## Gm12250 (Interferon-gamma-inducible GTPase 10) in Mus musculus

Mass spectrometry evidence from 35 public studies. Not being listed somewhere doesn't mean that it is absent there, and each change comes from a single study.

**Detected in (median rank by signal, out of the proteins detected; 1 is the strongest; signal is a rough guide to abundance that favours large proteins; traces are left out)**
* spinal cord macrophages; #750 of 8400 (1 study)
* CD8+ T cells; #1700 of 6500 (5 studies, 1100 to 3000)
* T cells; #2000 of 7400 (1 study)
* colon; #2100 of 8200 (2 studies, 1900 to 2400)
* T-cell blasts; #1500 of 4100 (1 study)
* small intestine; #2100 of 5200 (1 study)
* bone marrow-derived macrophages; #2200 of 4800 (2 studies, 980 to 3400)
* B cells; #3200 of 7000 (2 studies, 2900 to 3600)
* lung; #3000 of 5700 (3 studies, 1800 to 5900)
* spleen; #3300 of 6600 (3 studies, 1900 to 3300)
* microglia; #4000 of 8500 (2 studies, 2900 to 5100)
* liver; #3700 of 6200 (3 studies, 2100 to 5000)
* blood myeloid cells; #3900 of 6000 (1 study)
* adipose tissue; #4300 of 6500 (1 study)
* subcutaneous adipose tissue; #5900 of 8700 (1 study)

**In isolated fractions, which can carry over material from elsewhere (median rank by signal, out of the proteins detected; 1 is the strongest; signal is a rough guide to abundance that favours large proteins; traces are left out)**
* T-cell blasts, T-cell immunological synaptosomes; #360 of 3300 (1 study)
* T-cell blasts, exosomes; #920 of 3100 (1 study)
* bone marrow, cytoplasm; #1900 of 7300 (1 study)

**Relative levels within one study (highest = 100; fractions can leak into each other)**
* small intestine 100, spleen 61, gonadal adipose tissue 33, large intestine 30, down to lung 28

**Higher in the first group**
* Myc knockout vs control, in splenic follicular B cells from mice, sorted and activated in culture with anti-IgM and IL-4 for 24 h: 1.5-fold (n=3)
* LPS and IL-4 (24 h) vs naive, in CD19+ B cells sorted from lymph nodes of adult C57BL/6 mice: 3.2-fold (n=3)
* TLR9 ligand added vs none, in Rock1 knockout B cells stimulated with anti-IgM and anti-CD40, in splenic CD23+ B cells from mice, purified and stimulated in vitro: 1.4-fold (n=4)
* anti-CD40 + IL-4 (40 h) vs naive, in B cells purified from lymph nodes of adult C57BL/6 mice: 4.8-fold (n=3)
* anti-IgM + anti-CD40 (40 h) vs naive, in B cells purified from lymph nodes of adult C57BL/6 mice: 3.2-fold (n=3)
* anti-IgM + anti-CD40 + IL-4 (40 h) vs naive, in B cells purified from lymph nodes of adult C57BL/6 mice: 2.7-fold (n=3)
* anti-IgM + IL-4 (40 h) vs naive, in B cells purified from lymph nodes of adult C57BL/6 mice: 2.4-fold (n=3)
* Compound 27 Elovl1 inhibitor (7 days) vs vehicle, in membrane fraction of bone marrow cells from INR leukemic mice co-cultured with bone marrow endothelial cells: 1.8-fold (n=3)
* Pam3CSK4 priming then transfected Kdo2-lipid A vs untreated, in immortalized bone-marrow-derived macrophages from mice: quantified only in Primed + Kdo2 (n=3)
* liver-specific Uox knockout vs control, in kidney of mice with hepatocyte-specific Uox deletion and control mice: 2.1-fold (n=6)
* arachidonic acid-rich ARASCO oil diet vs standard HFFC diet, in Faah S268D knock-in mice, in liver of adult mice fed a high-fat, high-fructose, high-cholesterol (HFFC) diet: 2.9-fold (n=7)
* high-fat diet vs normal chow diet, in liver of mice: 1.7-fold (n=8)

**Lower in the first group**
* activated vs naive, in primary B cells from mouse lymph nodes: 2.5-fold (n=3)
* CCDC134 knockout vs control sgRen, in Hoxb8-immortalized myeloid progenitors from C57BL/6 mice differentiated into macrophages in culture: 3.5-fold (n=4)
* treadmill exercise training vs sedentary, both on a high-fat diet, in liver of mice: 1.9-fold (n=8)
* fluvastatin pre-treatment vs none, both LPS + IL-4 in cholesterol-free medium, in splenic B cells from adult C57BL/6J mice: 1.6-fold (n=4)
* cold (5 °C) vs thermoneutral (30 °C), 3 weeks, in subcutaneous white adipose tissue of male C57BL/6J mice: 1.9-fold (n=5)

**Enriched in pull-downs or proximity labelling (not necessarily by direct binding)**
* CD5-OST pull-down vs wild-type control pull-down, anti-CD3 and anti-CD4 stimulation for 30 s, in Strep-Tactin pull-downs from short-term expanded primary CD4+ T cells of mice: quantified only in CD5 30 s (n=3)
* CD5-OST pull-down vs wild-type control pull-down, anti-CD3 and anti-CD4 stimulation for 300 s, in Strep-Tactin pull-downs from short-term expanded primary CD4+ T cells of mice: 2.3-fold (n=3)

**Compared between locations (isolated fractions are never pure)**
* pDC vs cDC2, in Mus musculus: 1.5-fold lower (n=4)
* TIS vs parental cell lysate, in Mus musculus T-cell blasts: 13-fold higher (n=3)
* exosomes vs parental cell lysate, in Mus musculus T-cell blasts: 3.8-fold higher (n=3)
* exosomes vs parental cell lysate, in Mus musculus T-cell blasts: 4-fold higher (n=3)
* CD8+ vs CD4+ T-cell blast lysate, in Mus musculus T-cell blasts: 2.4-fold higher (n=3)